# Protein AUXIN RESPONSE 4 (AXR4) in Arabidopsis thaliana

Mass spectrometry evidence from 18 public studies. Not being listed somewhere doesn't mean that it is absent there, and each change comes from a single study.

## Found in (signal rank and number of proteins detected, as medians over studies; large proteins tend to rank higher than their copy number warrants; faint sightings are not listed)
cell suspension culture [rank 1500 of 4800 (1 study)]
cultured cells [rank 2000 of 5100 (2 studies, 1600 to 2400)]
root [rank 2100 of 5700 (4 studies, 2000 to 2200)]
shoot [rank 2900 of 6000 (3 studies, 1700 to 3500)]
leaf epidermis (Arabidopsis thaliana with Fusarium graminearum) [rank 2300 of 3600 (1 study)]
leaf epidermis [rank 2400 of 3700 (1 study)]
seed [rank 3600 of 7800 (1 study)]
seedling [rank 3000 of 5000 (5 studies, 1500 to 4700)]
whole plant [rank 4400 of 8300 (2 studies, 4200 to 4600)]

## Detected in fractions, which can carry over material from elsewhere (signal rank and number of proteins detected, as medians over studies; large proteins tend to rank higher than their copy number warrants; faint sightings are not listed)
seed, polysomes [rank 1600 of 5300 (1 study)]

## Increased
150 mM NaCl for 2 days vs untreated, in Col-0, in seedlings of Arabidopsis thaliana Col-0: quantified only in Col-0 salt (n=3)

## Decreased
Cvi-0 vs Col-0, imbibed seeds, polysomal fraction, in seeds of Arabidopsis thaliana accession Cvi-0 vs seeds of Arabidopsis thaliana accession Col-0: 2.7× (n=3)